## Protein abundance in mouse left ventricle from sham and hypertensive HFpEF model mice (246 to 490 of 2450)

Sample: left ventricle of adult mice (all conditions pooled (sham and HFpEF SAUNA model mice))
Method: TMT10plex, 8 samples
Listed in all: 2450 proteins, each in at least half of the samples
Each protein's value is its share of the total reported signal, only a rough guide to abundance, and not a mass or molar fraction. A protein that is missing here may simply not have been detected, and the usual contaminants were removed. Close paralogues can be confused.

| rank | gene | name | share (ppm) |
| --- | --- | --- | --- |
| 246 | Ppp2r1a | Serine/threonine-protein phosphatase 2A 65 kDa regulatory subunit A alpha isoform | 780 |
| 247 | Eprs1 | Bifunctional glutamate/proline--tRNA ligase | 780 |
| 248 | Cct3 | T-complex protein 1 subunit gamma | 780 |
| 249 | Hnrnpu | Heterogeneous nuclear ribonucleoprotein U | 760 |
| 250 | Dpysl2 | Dihydropyrimidinase-related protein 2 | 760 |
| 251 | Ablim1 | Actin-binding LIM protein 1 | 760 |
| 252 | Hspb1 | Heat shock protein beta-1 | 760 |
| 253 | Acot13 | Acyl-coenzyme A thioesterase 13 | 760 |
| 254 | Nme2 | Nucleoside diphosphate kinase B | 750 |
| 255 | Lgals1 | Galectin-1 | 750 |
| 256 | Ctnna1 | Catenin alpha-1 | 740 |
| 257 | Lap3 | Cytosol aminopeptidase | 730 |
| 258 | Rnh1 | Ribonuclease inhibitor | 730 |
| 259 | Hnrnpa3 | Heterogeneous nuclear ribonucleoprotein A3 | 730 |
| 260 | Cand2 | Cullin-associated NEDD8-dissociated protein 2 | 720 |
| 261 | Ndufc2 | NADH dehydrogenase [ubiquinone] 1 subunit C2 | 720 |
| 262 | Ndufa5 | NADH dehydrogenase [ubiquinone] 1 alpha subcomplex subunit 5 | 720 |
| 263 | Spr | Sepiapterin reductase | 710 |
| 264 | Auh | Methylglutaconyl-CoA hydratase, mitochondrial | 710 |
| 265 | Clip1 | CAP-Gly domain-containing linker protein 1 | 710 |
| 266 | Clybl | Citramalyl-CoA lyase, mitochondrial | 700 |
| 267 | Dglucy | D-glutamate cyclase, mitochondrial | 700 |
| 268 | Ndrg2 | Protein NDRG2 | 700 |
| 269 | Unc45b | Protein unc-45 homolog B | 690 |
| 270 | Aldh5a1 | Succinate-semialdehyde dehydrogenase, mitochondrial | 690 |
| 271 | Myh4 | Myosin-4 | 680 |
| 272 | Cct8 | T-complex protein 1 subunit theta | 670 |
| 273 | Pdia3 | Protein disulfide-isomerase A3 | 670 |
| 274 | Rps6 | Small ribosomal subunit protein eS6 | 670 |
| 275 | Atp5pf | ATP synthase peripheral stalk subunit F6, mitochondrial | 660 |
| 276 | Acot2 | Acyl-coenzyme A thioesterase 2, mitochondrial | 660 |
| 277 | Rpsa | Small ribosomal subunit protein uS2 | 660 |
| 278 | Plin4 | Perilipin-4 | 650 |
| 279 | Dysf | Dysferlin | 650 |
| 280 | Tpm3 | Tropomyosin alpha-3 chain | 650 |
| 281 | Pc | Pyruvate carboxylase, mitochondrial | 650 |
| 282 | Lmnb1 | Lamin-B1 | 640 |
| 283 | Col6a2 | Collagen alpha-2(VI) chain | 640 |
| 284 | Aldh4a1 | Delta-1-pyrroline-5-carboxylate dehydrogenase, mitochondrial | 640 |
| 285 | Atp5me | ATP synthase F(0) complex subunit e, mitochondrial | 630 |
| 286 | Ehd1 | EH domain-containing protein 1 | 630 |
| 287 | Cct6a | T-complex protein 1 subunit zeta | 620 |
| 288 | Samm50 | Sorting and assembly machinery component 50 homolog | 620 |
| 289 | Nexn | Nexilin | 620 |
| 290 | Ywhaz | 14-3-3 protein zeta/delta | 620 |
| 291 | Ak3 | GTP:AMP phosphotransferase AK3, mitochondrial | 620 |
| 292 | Capzb | F-actin-capping protein subunit beta | 620 |
| 293 | Iars2 | Isoleucine--tRNA ligase, mitochondrial | 610 |
| 294 | Cmya5 | Cardiomyopathy-associated protein 5 | 610 |
| 295 | Me3 | NADP-dependent malic enzyme, mitochondrial | 610 |
| 296 | Gstm1 | Glutathione S-transferase Mu 1 | 610 |
| 297 | Gfm1 | Elongation factor G, mitochondrial | 610 |
| 298 | Atp5mf | ATP synthase F(0) complex subunit f, mitochondrial | 610 |
| 299 | Anxa11 | Annexin A11 | 600 |
| 300 | Lonp1 | Lon protease homolog, mitochondrial | 600 |
| 301 | Hibch | 3-hydroxyisobutyryl-CoA hydrolase, mitochondrial | 590 |
| 302 | Hnrnpa2b1 | Heterogeneous nuclear ribonucleoproteins A2/B1 | 590 |
| 303 | Apoo | MICOS complex subunit Mic26 | 590 |
| 304 | Phb1 | Prohibitin 1 | 590 |
| 305 | Park7 | Parkinson disease protein 7 homolog | 590 |
| 306 | H1-3 | Histone H1.3 | 580 |
| 307 | Oat | Ornithine aminotransferase, mitochondrial | 580 |
| 308 | Cct4 | T-complex protein 1 subunit delta | 580 |
| 309 | Cfl2 | Cofilin-2 | 580 |
| 310 | Dsg2 | Desmoglein-2 | 570 |
| 311 | Ppif | Peptidyl-prolyl cis-trans isomerase F, mitochondrial | 570 |
| 312 | Svil | Supervillin | 570 |
| 313 | Idh1 | Isocitrate dehydrogenase [NADP] cytoplasmic | 570 |
| 314 | Atox1 | Copper transport protein ATOX1 | 560 |
| 315 | Calr | Calreticulin | 560 |
| 316 | Sorbs2 | Sorbin and SH3 domain-containing protein 2 | 560 |
| 317 | Ank2 | Ankyrin-2 | 560 |
| 318 | Acox1 | Peroxisomal acyl-coenzyme A oxidase 1 | 560 |
| 319 | Capza2 | F-actin-capping protein subunit alpha-2 | 560 |
| 320 | Rps8 | Small ribosomal subunit protein eS8 | 550 |
| 321 | P4hb | Protein disulfide-isomerase | 550 |
| 322 | Fgg | Fibrinogen gamma chain | 550 |
| 323 | Uqcrh | Cytochrome b-c1 complex subunit 6, mitochondrial | 550 |
| 324 | Cdh13 | Cadherin-13 | 550 |
| 325 | Timm44 | Mitochondrial import inner membrane translocase subunit TIM44 | 540 |
| 326 | Adss1 | Adenylosuccinate synthetase isozyme 1 | 540 |
| 327 | Mug1 | Murinoglobulin-1 | 540 |
| 328 | Serpina1b | Alpha-1-antitrypsin 1-2 | 540 |
| 329 | Atp1a2 | Sodium/potassium-transporting ATPase subunit alpha-2 | 540 |
| 330 | Gdi2 | Rab GDP dissociation inhibitor beta | 530 |
| 331 | Uqcrq | Cytochrome b-c1 complex subunit 8 | 530 |
| 332 | Pacsin2 | Protein kinase C and casein kinase substrate in neurons protein 2 | 530 |
| 333 | Ndufb4 | NADH dehydrogenase [ubiquinone] 1 beta subcomplex subunit 4 | 520 |
| 334 | Acadsb | Short/branched chain specific acyl-CoA dehydrogenase, mitochondrial | 520 |
| 335 | Ppa1 | Inorganic pyrophosphatase | 520 |
| 336 | Psmc6 | 26S proteasome regulatory subunit 10B | 520 |
| 337 | Ndufa2 | NADH dehydrogenase [ubiquinone] 1 alpha subcomplex subunit 2 | 520 |
| 338 | Slc27a1 | Long-chain fatty acid transport protein 1 | 520 |
| 339 | Kng1 | Kininogen-1 | 520 |
| 340 | Ndufb6 | NADH dehydrogenase [ubiquinone] 1 beta subcomplex subunit 6 | 510 |
| 341 | Cat | Catalase | 510 |
| 342 | Dnm1l | Dynamin-1-like protein | 510 |
| 343 | Ndufb8 | NADH dehydrogenase [ubiquinone] 1 beta subcomplex subunit 8, mitochondrial | 510 |
| 344 | Taco1 | Translational activator of cytochrome c oxidase 1 | 500 |
| 345 | Shmt2 | Serine hydroxymethyltransferase, mitochondrial | 500 |
| 346 | Serpina3k | Serine protease inhibitor A3K | 500 |
| 347 | Tubb5 | Tubulin beta-5 chain | 500 |
| 348 | Cox7a1 | Cytochrome c oxidase subunit 7A1, mitochondrial | 500 |
| 349 | Vdac3 | Non-selective voltage-gated ion channel VDAC3 | 500 |
| 350 | Ddx5 | Probable ATP-dependent RNA helicase DDX5 | 490 |
| 351 | Grpel1 | GrpE protein homolog 1, mitochondrial | 490 |
| 352 | Isca2 | Iron-sulfur cluster assembly 2 homolog, mitochondrial | 490 |
| 353 | Afg3l2 | Mitochondrial inner membrane m-AAA protease component AFG3L2 | 490 |
| 354 | Ywhae | 14-3-3 protein epsilon | 490 |
| 355 | Ndufb7 | NADH dehydrogenase [ubiquinone] 1 beta subcomplex subunit 7 | 490 |
| 356 | Dnpep | Aspartyl aminopeptidase | 490 |
| 357 | Hsp90aa1 | Heat shock protein HSP 90-alpha | 490 |
| 358 | Bag3 | BAG family molecular chaperone regulator 3 | 480 |
| 359 | Ndufa8 | NADH dehydrogenase [ubiquinone] 1 alpha subcomplex subunit 8 | 480 |
| 360 | Gcdh | Glutaryl-CoA dehydrogenase, mitochondrial | 480 |
| 361 | Rps3 | Small ribosomal subunit protein uS3 | 480 |
| 362 | Pacsin3 | Protein kinase C and casein kinase II substrate protein 3 | 480 |
| 363 | Apool | MICOS complex subunit Mic27 | 480 |
| 364 | Ckb | Creatine kinase B-type | 480 |
| 365 | Pdk1 | [Pyruvate dehydrogenase (acetyl-transferring)] kinase isozyme 1, mitochondrial | 480 |
| 366 | Sptb | Spectrin beta chain, erythrocytic | 480 |
| 367 | Pdk2 | [Pyruvate dehydrogenase (acetyl-transferring)] kinase isozyme 2, mitochondrial | 480 |
| 368 | Nampt | Nicotinamide phosphoribosyltransferase | 480 |
| 369 | Ctsd | Cathepsin D | 480 |
| 370 | Tuba8 | Tubulin alpha-8 chain | 470 |
| 371 | Tfam | Transcription factor A, mitochondrial | 470 |
| 372 | Ppa2 | Inorganic pyrophosphatase 2, mitochondrial | 470 |
| 373 | Eif5a/Eif5a2 | Eukaryotic translation initiation factor 5A-1 | 470 |
| 374 | Atic | Bifunctional purine biosynthesis protein ATIC | 470 |
| 375 | Stip1 | Stress-induced-phosphoprotein 1 | 460 |
| 376 | Pgd | 6-phosphogluconate dehydrogenase, decarboxylating | 460 |
| 377 | Hsdl2 | Hydroxysteroid dehydrogenase-like protein 2 | 460 |
| 378 | Eif4a1 | Eukaryotic initiation factor 4A-I | 460 |
| 379 | Tomm70 | Mitochondrial import receptor subunit TOM70 | 460 |
| 380 | Fabp3 | Fatty acid-binding protein, heart | 460 |
| 381 | Crip2 | Cysteine-rich protein 2 | 460 |
| 382 | Paics | Bifunctional phosphoribosylaminoimidazole carboxylase/phosphoribosylaminoimidazole succinocarboxamide synthetase | 450 |
| 383 | Kif5b | Kinesin-1 heavy chain | 450 |
| 384 | Gsta4 | Glutathione S-transferase A4 | 450 |
| 385 | Dnaja3 | DnaJ homolog subfamily A member 3, mitochondrial | 450 |
| 386 | Eef1d | Elongation factor 1-delta | 450 |
| 387 | Mtfp1 | Mitochondrial fission process protein 1 | 450 |
| 388 | Gc | Vitamin D-binding protein | 440 |
| 389 | Rps12 | Small ribosomal subunit protein eS12 | 440 |
| 390 | Macrod1 | ADP-ribose glycohydrolase MACROD1 | 440 |
| 391 | Acad10 | Acyl-CoA dehydrogenase family member 10 | 440 |
| 392 | Ywhag | 14-3-3 protein gamma | 440 |
| 393 | Ppp1r12b | Protein phosphatase 1 regulatory subunit 12B | 440 |
| 394 | Xirp1 | Xin actin-binding repeat-containing protein 1 | 440 |
| 395 | Akr1b1 | Aldo-keto reductase family 1 member B1 | 430 |
| 396 | Tmod1 | Tropomodulin-1 | 430 |
| 397 | Acad9 | Complex I assembly factor ACAD9, mitochondrial | 430 |
| 398 | Atad3a | ATPase family AAA domain-containing protein 3A | 430 |
| 399 | Pebp1 | Phosphatidylethanolamine-binding protein 1 | 430 |
| 400 | Eif3a | Eukaryotic translation initiation factor 3 subunit A | 430 |
| 401 | Maob | Amine oxidase [flavin-containing] B | 430 |
| 402 | Npepps | Puromycin-sensitive aminopeptidase | 430 |
| 403 | Kpnb1 | Importin subunit beta-1 | 430 |
| 404 | Ndufs6 | NADH dehydrogenase [ubiquinone] iron-sulfur protein 6, mitochondrial | 430 |
| 405 | Serpinb6 | Serpin B6 | 430 |
| 406 | Gstp1 | Glutathione S-transferase P 1 | 420 |
| 407 | Cbr4 | 3-oxoacyl-[acyl-carrier-protein] reductase | 420 |
| 408 | Dhrs4 | Dehydrogenase/reductase SDR family member 4 | 420 |
| 409 | Myh14 | Myosin-14 | 420 |
| 410 | Coq5 | 2-methoxy-6-polyprenyl-1,4-benzoquinol methylase, mitochondrial | 420 |
| 411 | Rps4x | Small ribosomal subunit protein eS4 | 420 |
| 412 | Rpl11 | Large ribosomal subunit protein uL5 | 420 |
| 413 | Acad8 | Isobutyryl-CoA dehydrogenase, mitochondrial | 420 |
| 414 | H3c2/H3c1/H3-3a/… | Histone H3.2 | 420 |
| 415 | Ndufb5 | NADH dehydrogenase [ubiquinone] 1 beta subcomplex subunit 5, mitochondrial | 420 |
| 416 | Xirp2 | Xin actin-binding repeat-containing protein 2 | 410 |
| 417 | Itga7 | Integrin alpha-7 | 410 |
| 418 | Sirt5 | NAD-dependent protein deacylase sirtuin-5, mitochondrial | 410 |
| 419 | Rps3a | Small ribosomal subunit protein eS1 | 410 |
| 420 | Coq9 | Ubiquinone biosynthesis protein COQ9, mitochondrial | 410 |
| 421 | Cisd1 | CDGSH iron-sulfur domain-containing protein 1 | 410 |
| 422 | Cavin4 | Caveolae-associated protein 4 | 410 |
| 423 | Fech | Ferrochelatase, mitochondrial | 410 |
| 424 | Gfm2 | Ribosome-releasing factor 2, mitochondrial | 400 |
| 425 | Strap | Serine-threonine kinase receptor-associated protein | 400 |
| 426 | Ddt | D-dopachrome decarboxylase | 400 |
| 427 | Gpd1l | Glycerol-3-phosphate dehydrogenase 1-like protein | 400 |
| 428 | Osbp | Oxysterol-binding protein 1 | 400 |
| 429 | Pcbp1 | Poly(rC)-binding protein 1 | 400 |
| 430 | Cndp2 | Cytosolic non-specific dipeptidase | 400 |
| 431 | Hibadh | 3-hydroxyisobutyrate dehydrogenase, mitochondrial | 390 |
| 432 | Hint1 | Adenosine 5'-monophosphoramidase HINT1 | 390 |
| 433 | Gsto1 | Glutathione S-transferase omega-1 | 390 |
| 434 | Ndufb11 | NADH dehydrogenase [ubiquinone] 1 beta subcomplex subunit 11, mitochondrial | 390 |
| 435 | Rdx | Radixin | 390 |
| 436 | Tpt1 | Translationally-controlled tumor protein | 390 |
| 437 | Eef1g | Elongation factor 1-gamma | 390 |
| 438 | Taldo1 | Transaldolase | 390 |
| 439 | Nid2 | Nidogen-2 | 390 |
| 440 | Mtch2 | Mitochondrial carrier homolog 2 | 390 |
| 441 | Nt5c3a | Cytosolic 5'-nucleotidase 3A | 390 |
| 442 | Plin3 | Perilipin-3 | 380 |
| 443 | Oplah | 5-oxoprolinase | 380 |
| 444 | Prkar1a | cAMP-dependent protein kinase type I-alpha regulatory subunit | 380 |
| 445 | Rrbp1 | Ribosome-binding protein 1 | 380 |
| 446 | Flot1 | Flotillin-1 | 380 |
| 447 | Hsd17b4 | Peroxisomal multifunctional enzyme type 2 | 370 |
| 448 | Ywhah | 14-3-3 protein eta | 370 |
| 449 | Ddx3y/D1Pas1 | ATP-dependent RNA helicase DDX3Y | 370 |
| 450 | Mylk3 | Myosin light chain kinase 3 | 370 |
| 451 | Sgcd | Delta-sarcoglycan | 370 |
| 452 | Pex19 | Peroxisomal biogenesis factor 19 | 370 |
| 453 | Cct2 | T-complex protein 1 subunit beta | 370 |
| 454 | Micos13 | MICOS complex subunit MIC13 | 370 |
| 455 | Pfkp | ATP-dependent 6-phosphofructokinase, platelet type | 370 |
| 456 | Dbi | Acyl-CoA-binding protein | 370 |
| 457 | Afg1l | AFG1-like ATPase | 370 |
| 458 | Rtn4ip1 | NAD(P)H oxidoreductase RTN4IP1, mitochondrial | 370 |
| 459 | Rpl12 | Large ribosomal subunit protein uL11 | 370 |
| 460 | Gja1 | Gap junction alpha-1 protein | 370 |
| 461 | Akr1a1 | Aldo-keto reductase family 1 member A1 | 360 |
| 462 | Amacr | Alpha-methylacyl-CoA racemase | 360 |
| 463 | Actn4 | Alpha-actinin-4 | 360 |
| 464 | Rplp2 | Large ribosomal subunit protein P2 | 360 |
| 465 | Cdh2 | Cadherin-2 | 360 |
| 466 | Psmc2 | 26S proteasome regulatory subunit 7 | 360 |
| 467 | Acot9/Acot10 | Acyl-coenzyme A thioesterase 9, mitochondrial | 360 |
| 468 | Vapb | Vesicle-associated membrane protein-associated protein B | 360 |
| 469 | Lmod2 | Leiomodin-2 | 360 |
| 470 | Rab1a | Ras-related protein Rab-1A | 360 |
| 471 | Cyb5r3 | NADH-cytochrome b5 reductase 3 | 360 |
| 472 | Arhgdia | Rho GDP-dissociation inhibitor 1 | 360 |
| 473 | Clic4 | Chloride intracellular channel protein 4 | 360 |
| 474 | Cct5 | T-complex protein 1 subunit epsilon | 360 |
| 475 | Ppp1cb | Serine/threonine-protein phosphatase PP1-beta catalytic subunit | 350 |
| 476 | Gpd1 | Glycerol-3-phosphate dehydrogenase [NAD(+)], cytoplasmic | 350 |
| 477 | Ndufa3 | NADH dehydrogenase [ubiquinone] 1 alpha subcomplex subunit 3 | 350 |
| 478 | Ilk | Scaffold protein ILK | 350 |
| 479 | Hnrnpm | Heterogeneous nuclear ribonucleoprotein M | 350 |
| 480 | Rab21 | Ras-related protein Rab-21 | 350 |
| 481 | Sdr39u1 | Epimerase family protein SDR39U1 | 350 |
| 482 | Bag2 | BAG family molecular chaperone regulator 2 | 350 |
| 483 | Rpl7 | Large ribosomal subunit protein uL30 | 350 |
| 484 | Col4a2 | Collagen alpha-2(IV) chain | 350 |
| 485 | Tst | Thiosulfate sulfurtransferase | 350 |
| 486 | Mfn1 | Mitofusin-1 | 350 |
| 487 | Anxa7 | Annexin A7 | 350 |
| 488 | Sod1 | Superoxide dismutase [Cu-Zn] | 340 |
| 489 | Ndufs7 | NADH dehydrogenase [ubiquinone] iron-sulfur protein 7, mitochondrial | 340 |
| 490 | Dbt | Lipoamide acyltransferase component of branched-chain alpha-keto acid dehydrogenase complex, mitochondrial | 340 |